## Proteome of cultured circulating osteoprogenitor cells from younger human donors (rows 1–203 of 2853)

Circulating osteoprogenitors are rare blood cells that carry both hematopoietic markers (CD45, CD34) and the bone enzyme alkaline phosphatase, yet behave like multipotent stromal cells in culture. They were sorted from blood-donor buffy coats of adults aged roughly 20 to 40, grown on fibronectin in serum-containing medium for two passages, then lysed whole and analysed by label-free mass spectrometry.

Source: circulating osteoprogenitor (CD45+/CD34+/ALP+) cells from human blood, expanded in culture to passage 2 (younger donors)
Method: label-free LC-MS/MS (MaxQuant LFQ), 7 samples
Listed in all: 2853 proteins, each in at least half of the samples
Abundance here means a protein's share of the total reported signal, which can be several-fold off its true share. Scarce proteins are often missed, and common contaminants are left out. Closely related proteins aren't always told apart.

| gene | protein | amount (%) | seen in |
| --- | --- | --- | --- |
| ACTG1 | Actin, cytoplasmic 2 | 7.6 | 7/7 |
| ACTA2 | Actin, aortic smooth muscle | 4.5 | 7/7 |
| VIM | Vimentin | 3.3 | 7/7 |
| S100A6 | Protein S100-A6 | 3.3 | 7/7 |
| H2BC9/H2BC15/H2BC4/… | Histone H2B type 1-H | 1.8 | 7/7 |
| S100A11 | Protein S100-A11 | 1.8 | 7/7 |
| GAPDH | Glyceraldehyde-3-phosphate dehydrogenase | 1.7 | 7/7 |
| FUCA1 | Tissue alpha-L-fucosidase | 1.3 | 7/7 |
| LCP1 | Plastin-2 | 1.2 | 7/7 |
| ANXA5 | Annexin A5 | 1.2 | 7/7 |
| H2AC25/H2AC4/H2AC7 | Histone H2A type 3 | 0.92 | 7/7 |
| TMSB4X | Thymosin beta-4 | 0.88 | 7/7 |
| CALM3/CALM2/CALM1 | Calmodulin-3 | 0.7 | 7/7 |
| IFI30 | Gamma-interferon-inducible lysosomal thiol reductase | 0.7 | 7/7 |
| CTSD | Cathepsin D | 0.69 | 7/7 |
| ANXA2 | Annexin A2 | 0.66 | 7/7 |
| PFN1 | Profilin-1 | 0.64 | 7/7 |
| PKM | Pyruvate kinase PKM | 0.63 | 7/7 |
| CFL1 | Cofilin-1 | 0.63 | 7/7 |
| PPIA | Peptidyl-prolyl cis-trans isomerase A | 0.61 | 7/7 |
| LGALS1 | Galectin-1 | 0.59 | 7/7 |
| ACTR3 | Actin-related protein 3 | 0.57 | 7/7 |
| RPLP1 | Large ribosomal subunit protein P1 | 0.56 | 7/7 |
| EEF1A1/EEF1A1P5 | Elongation factor 1-alpha 1 | 0.55 | 7/7 |
| TUBA1B | Tubulin alpha-1B chain | 0.54 | 7/7 |
| CTSC | Dipeptidyl peptidase 1 | 0.48 | 7/7 |
| FLNA | Filamin-A | 0.48 | 7/7 |
| CAPZB | F-actin-capping protein subunit beta | 0.47 | 7/7 |
| ENO1 | Alpha-enolase | 0.46 | 7/7 |
| ACTR2 | Actin-related protein 2 | 0.46 | 7/7 |
| CTSB | Cathepsin B | 0.44 | 7/7 |
| YWHAE | 14-3-3 protein epsilon | 0.43 | 7/7 |
| PRDX1 | Peroxiredoxin-1 | 0.43 | 7/7 |
| B2M | Beta-2-microglobulin | 0.41 | 7/7 |
| TUBB4B | Tubulin beta-4B chain | 0.41 | 7/7 |
| PTBP1 | Polypyrimidine tract-binding protein 1 | 0.38 | 7/7 |
| CALR | Calreticulin | 0.37 | 7/7 |
| TUBB | Tubulin beta chain | 0.37 | 7/7 |
| TKT | Transketolase | 0.37 | 7/7 |
| CAPG | Macrophage-capping protein | 0.37 | 7/7 |
| H2AC18/H2AC20 | Histone H2A type 2-A | 0.37 | 6/7 |
| LGALS3 | Galectin-3 | 0.35 | 7/7 |
| TMSB10 | Thymosin beta-10 | 0.34 | 7/7 |
| TXN | Thioredoxin | 0.34 | 7/7 |
| HSPA8 | Heat shock cognate 71 kDa protein | 0.34 | 7/7 |
| SOD2 | Superoxide dismutase [Mn], mitochondrial | 0.33 | 7/7 |
| GSN | Gelsolin | 0.33 | 7/7 |
| CSTB | Cystatin-B | 0.32 | 7/7 |
| SH3BGRL3 | SH3 domain-binding glutamic acid-rich-like protein 3 | 0.3 | 7/7 |
| PGD | 6-phosphogluconate dehydrogenase, decarboxylating | 0.28 | 7/7 |
| SEC16A | Protein transport protein Sec16A | 0.28 | 7/7 |
| MYH9 | Myosin-9 | 0.27 | 7/7 |
| IQGAP1 | Ras GTPase-activating-like protein IQGAP1 | 0.27 | 7/7 |
| YWHAG | 14-3-3 protein gamma | 0.26 | 7/7 |
| HLA-DRA | HLA class II histocompatibility antigen, DR alpha chain | 0.26 | 7/7 |
| ARHGDIB | Rho GDP-dissociation inhibitor 2 | 0.25 | 7/7 |
| GPNMB | Transmembrane glycoprotein NMB | 0.25 | 7/7 |
| WARS1 | Tryptophan--tRNA ligase, cytoplasmic | 0.24 | 7/7 |
| HSP90AB1 | Heat shock protein HSP 90-beta | 0.24 | 7/7 |
| CYBB | NADPH oxidase 2 | 0.24 | 7/7 |
| CLTC | Clathrin heavy chain 1 | 0.23 | 7/7 |
| CLIC1 | Chloride intracellular channel protein 1 | 0.22 | 7/7 |
| ALDH1A1 | Aldehyde dehydrogenase 1A1 | 0.22 | 7/7 |
| H2AZ2/H2AZ1 | Histone H2A.V | 0.22 | 7/7 |
| S100A4 | Protein S100-A4 | 0.22 | 7/7 |
| MSN | Moesin | 0.21 | 7/7 |
| HNRNPA2B1 | Heterogeneous nuclear ribonucleoproteins A2/B1 | 0.21 | 7/7 |
| MOSPD2 | Motile sperm domain-containing protein 2 | 0.21 | 4/7 |
| F13A1 | Coagulation factor XIII A chain | 0.2 | 7/7 |
| PGK1 | Phosphoglycerate kinase 1 | 0.2 | 7/7 |
| PSMD1 | 26S proteasome non-ATPase regulatory subunit 1 | 0.2 | 7/7 |
| CTSS | Cathepsin S | 0.2 | 7/7 |
| YWHAZ | 14-3-3 protein zeta/delta | 0.19 | 7/7 |
| AHNAK | Neuroblast differentiation-associated protein AHNAK | 0.19 | 7/7 |
| HNRNPL | Heterogeneous nuclear ribonucleoprotein L | 0.19 | 7/7 |
| RNH1 | Ribonuclease inhibitor | 0.19 | 7/7 |
| CORO1A | Coronin-1A | 0.19 | 7/7 |
| XRCC5 | X-ray repair cross-complementing protein 5 | 0.19 | 7/7 |
| ATP6V1E1 | V-type proton ATPase subunit E 1 | 0.18 | 7/7 |
| RPS15 | Small ribosomal subunit protein uS19 | 0.18 | 7/7 |
| HYOU1 | Hypoxia up-regulated protein 1 | 0.18 | 7/7 |
| LTA4H | Leukotriene A-4 hydrolase | 0.18 | 7/7 |
| ANXA1 | Annexin A1 | 0.18 | 7/7 |
| H4C1 | Histone H4 | 0.18 | 7/7 |
| PDIA3 | Protein disulfide-isomerase A3 | 0.18 | 7/7 |
| CAP1 | Adenylyl cyclase-associated protein 1 | 0.18 | 7/7 |
| HSPA1A/HSPA1B | Heat shock 70 kDa protein 1A | 0.18 | 7/7 |
| YWHAB | 14-3-3 protein beta/alpha | 0.17 | 7/7 |
| ALDOA | Fructose-bisphosphate aldolase A | 0.17 | 7/7 |
| MRPL49 | Large ribosomal subunit protein mL49 | 0.17 | 4/7 |
| TALDO1 | Transaldolase | 0.17 | 7/7 |
| CTSZ | Cathepsin Z | 0.17 | 7/7 |
| PGAM1 | Phosphoglycerate mutase 1 | 0.17 | 7/7 |
| RPLP2 | Large ribosomal subunit protein P2 | 0.16 | 7/7 |
| TPP1 | Tripeptidyl-peptidase 1 | 0.16 | 7/7 |
| ARPC2 | Actin-related protein 2/3 complex subunit 2 | 0.16 | 7/7 |
| EIF5A/EIF5AL1 | Eukaryotic translation initiation factor 5A-1 | 0.16 | 7/7 |
| HSP90B1 | Endoplasmin | 0.16 | 7/7 |
| RPS27A/UBC/UBB | Ubiquitin-ribosomal protein eS31 fusion protein | 0.16 | 7/7 |
| TPM2 | Tropomyosin beta chain | 0.16 | 7/7 |
| MVP | Major vault protein | 0.15 | 7/7 |
| TLR2 | Toll-like receptor 2 | 0.15 | 7/7 |
| TPI1 | Triosephosphate isomerase | 0.15 | 7/7 |
| HNRNPA1/HNRNPA1L2 | Heterogeneous nuclear ribonucleoprotein A1 | 0.15 | 7/7 |
| PSAP | Prosaposin | 0.15 | 7/7 |
| NONO | Non-POU domain-containing octamer-binding protein | 0.15 | 7/7 |
| CD44 | CD44 antigen | 0.15 | 7/7 |
| IDH1 | Isocitrate dehydrogenase [NADP] cytoplasmic | 0.15 | 7/7 |
| LYZ | Lysozyme C | 0.15 | 7/7 |
| GSTP1 | Glutathione S-transferase P | 0.15 | 7/7 |
| MYL6 | Myosin light polypeptide 6 | 0.15 | 7/7 |
| ACTB | Actin, cytoplasmic 1 | 0.15 | 7/7 |
| ATP5F1B | ATP synthase F(1) complex subunit beta, mitochondrial | 0.14 | 7/7 |
| HNRNPC | Heterogeneous nuclear ribonucleoproteins C1/C2 | 0.14 | 7/7 |
| CSE1L | Exportin-2 | 0.14 | 7/7 |
| COTL1 | Coactosin-like protein | 0.14 | 7/7 |
| TLN1 | Talin-1 | 0.14 | 7/7 |
| ACTN1 | Alpha-actinin-1 | 0.14 | 7/7 |
| PEA15 | Astrocytic phosphoprotein PEA-15 | 0.13 | 7/7 |
| H2BC3/H2BC21/H2BC17/… | Histone H2B type 1-B | 0.13 | 7/7 |
| EIF4A1 | Eukaryotic initiation factor 4A-I | 0.13 | 7/7 |
| HSD17B4 | Peroxisomal multifunctional enzyme type 2 | 0.13 | 7/7 |
| TPM3 | Tropomyosin alpha-3 chain | 0.13 | 7/7 |
| AKR1A1 | Aldo-keto reductase family 1 member A1 | 0.13 | 7/7 |
| PTBP3 | Polypyrimidine tract-binding protein 3 | 0.13 | 7/7 |
| HSP90AA1 | Heat shock protein HSP 90-alpha | 0.13 | 7/7 |
| DBI | Acyl-CoA-binding protein | 0.12 | 7/7 |
| FABP5 | Fatty acid-binding protein 5 | 0.12 | 7/7 |
| MYO9B | Unconventional myosin-IXb | 0.12 | 7/7 |
| PTPN6 | Tyrosine-protein phosphatase non-receptor type 6 | 0.12 | 7/7 |
| GNB2 | Guanine nucleotide-binding protein G(I)/G(S)/G(T) subunit beta-2 | 0.12 | 7/7 |
| S100A10 | Protein S100-A10 | 0.12 | 7/7 |
| PSME1 | Proteasome activator complex subunit 1 | 0.11 | 7/7 |
| EEF2 | Elongation factor 2 | 0.11 | 7/7 |
| P4HB | Protein disulfide-isomerase | 0.11 | 7/7 |
| HSPA5 | Endoplasmic reticulum chaperone BiP | 0.11 | 7/7 |
| PLEK | Pleckstrin | 0.11 | 7/7 |
| VCP | Transitional endoplasmic reticulum ATPase | 0.11 | 7/7 |
| FBP1 | Fructose-1,6-bisphosphatase 1 | 0.11 | 7/7 |
| BLTP3A | Bridge-like lipid transfer protein family member 3A | 0.11 | 4/7 |
| TYMP | Thymidine phosphorylase | 0.11 | 7/7 |
| ATP6V1B2 | V-type proton ATPase subunit B, brain isoform | 0.11 | 7/7 |
| RAP1B/RAP1BL | Ras-related protein Rap-1b | 0.11 | 7/7 |
| KPNB1 | Importin subunit beta-1 | 0.11 | 7/7 |
| STXBP2 | Syntaxin-binding protein 2 | 0.1 | 7/7 |
| PLA2G4A | Cytosolic phospholipase A2 | 0.1 | 7/7 |
| TNPO1 | Transportin-1 | 0.1 | 7/7 |
| NPM1 | Nucleophosmin | 0.1 | 7/7 |
| PSMD7 | 26S proteasome non-ATPase regulatory subunit 7 | 0.1 | 7/7 |
| CAPZA1 | F-actin-capping protein subunit alpha-1 | 0.1 | 7/7 |
| CNDP2 | Cytosolic non-specific dipeptidase | 0.099 | 7/7 |
| GNB1 | Guanine nucleotide-binding protein G(I)/G(S)/G(T) subunit beta-1 | 0.096 | 7/7 |
| PPIB | Peptidyl-prolyl cis-trans isomerase B | 0.096 | 7/7 |
| ABRACL | Costars family protein ABRACL | 0.095 | 7/7 |
| STAT1 | Signal transducer and activator of transcription 1-alpha/beta | 0.095 | 7/7 |
| CCT5 | T-complex protein 1 subunit epsilon | 0.094 | 7/7 |
| RPSA | Small ribosomal subunit protein uS2 | 0.094 | 7/7 |
| RPL22 | Large ribosomal subunit protein eL22 | 0.093 | 7/7 |
| FIS1 | Mitochondrial fission 1 protein | 0.093 | 7/7 |
| HEXB | Beta-hexosaminidase subunit beta | 0.093 | 7/7 |
| ARHGDIA | Rho GDP-dissociation inhibitor 1 | 0.091 | 7/7 |
| PLEC | Plectin | 0.091 | 7/7 |
| HNRNPU | Heterogeneous nuclear ribonucleoprotein U | 0.09 | 7/7 |
| ARPC3 | Actin-related protein 2/3 complex subunit 3 | 0.09 | 7/7 |
| PSME2 | Proteasome activator complex subunit 2 | 0.09 | 7/7 |
| ASAH1 | Acid ceramidase | 0.089 | 7/7 |
| G3BP1 | Ras GTPase-activating protein-binding protein 1 | 0.089 | 7/7 |
| H3C1/H3-4/H3-5 | Histone H3.1 | 0.088 | 7/7 |
| LDHA | L-lactate dehydrogenase A chain | 0.087 | 7/7 |
| ARPC1B | Actin-related protein 2/3 complex subunit 1B | 0.087 | 7/7 |
| NAGK | N-acetyl-D-glucosamine kinase | 0.086 | 7/7 |
| GNAI2 | Guanine nucleotide-binding protein G(i) subunit alpha-2 | 0.086 | 7/7 |
| HNRNPK | Heterogeneous nuclear ribonucleoprotein K | 0.085 | 7/7 |
| LMNA | Prelamin-A/C | 0.085 | 7/7 |
| BLVRB | Flavin reductase (NADPH) | 0.084 | 7/7 |
| MDH1 | Malate dehydrogenase, cytoplasmic | 0.084 | 7/7 |
| DDX19A | ATP-dependent RNA helicase DDX19A | 0.081 | 7/7 |
| IQGAP2 | Ras GTPase-activating-like protein IQGAP2 | 0.081 | 7/7 |
| RPS7 | Small ribosomal subunit protein eS7 | 0.08 | 7/7 |
| PEPD | Xaa-Pro dipeptidase | 0.08 | 7/7 |
| HNRNPD | Heterogeneous nuclear ribonucleoprotein D0 | 0.079 | 7/7 |
| CS | Citrate synthase, mitochondrial | 0.079 | 7/7 |
| HLA-A | HLA class I histocompatibility antigen, A alpha chain | 0.079 | 7/7 |
| GPI | Glucose-6-phosphate isomerase | 0.078 | 7/7 |
| COX5A | Cytochrome c oxidase subunit 5A, mitochondrial | 0.078 | 7/7 |
| ARF1 | ADP-ribosylation factor 1 | 0.077 | 7/7 |
| SET/SETSIP | Protein SET | 0.077 | 7/7 |
| RBM3 | RNA-binding protein 3 | 0.077 | 7/7 |
| RPS12 | Small ribosomal subunit protein eS12 | 0.077 | 7/7 |
| ANXA6 | Annexin A6 | 0.076 | 7/7 |
| VAT1 | Synaptic vesicle membrane protein VAT-1 homolog | 0.076 | 7/7 |
| RPLP0 | Large ribosomal subunit protein uL10 | 0.076 | 7/7 |
| ALDOC | Fructose-bisphosphate aldolase C | 0.075 | 7/7 |
| CORO1C | Coronin-1C | 0.075 | 7/7 |
| GDI2 | Rab GDP dissociation inhibitor beta | 0.075 | 7/7 |
| PCBP1 | Poly(rC)-binding protein 1 | 0.074 | 7/7 |
| HSPB1 | Heat shock protein beta-1 | 0.073 | 7/7 |
| MYL12A | Myosin regulatory light chain 12A | 0.073 | 7/7 |
| SAMHD1 | Deoxynucleoside triphosphate triphosphohydrolase SAMHD1 | 0.073 | 7/7 |
| GARS1 | Glycine--tRNA ligase | 0.073 | 7/7 |
| LAP3 | Cytosol aminopeptidase | 0.073 | 7/7 |
| USO1 | General vesicular transport factor p115 | 0.073 | 7/7 |
| TRIM4 | E3 ubiquitin-protein ligase TRIM4 | 0.072 | 7/7 |

Cytoskeletal proteins lead the list, but leukocyte proteins such as plastin-2 (LCP1), the interferon-inducible lysosomal thiol reductase IFI30, macrophage-capping protein and several cathepsins also rank high, in keeping with the cells' hematopoietic origin. Both smooth-muscle actin and vimentin are prominent, a common feature of adherent cells after expansion. The profile reflects cells after culture rather than as they circulate.